TG 61:7

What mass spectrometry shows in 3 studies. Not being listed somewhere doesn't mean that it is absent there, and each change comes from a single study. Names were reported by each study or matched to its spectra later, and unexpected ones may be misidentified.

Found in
- Hep3B cells (Homo sapiens) [1 study]
- liver (Mus musculus) [1 study]
- inguinal adipose tissue (Mus musculus) [1 study]
- perigonadal adipose tissue (Mus musculus) [1 study]